LOC100779904, Histone H4 in Glycine max [A0A0R0EX12]

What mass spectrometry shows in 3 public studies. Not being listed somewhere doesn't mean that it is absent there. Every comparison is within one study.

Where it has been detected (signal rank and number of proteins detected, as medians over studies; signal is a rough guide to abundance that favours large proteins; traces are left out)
* radicle — #72 of 3100 (1 study)
* miso (microbial community with Glycine max) — #190 of 1200 (1 study)
* tempeh (microbial community with Glycine max) — #340 of 1100 (1 study)
* root — #1100 of 5500 (1 study)

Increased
* roots including hypocotyl of 4-day-old soybean seedlings, flooding-tolerant mutant line | flooding (2 days) vs non-flooded, in mutant line | 2.4× (n=3)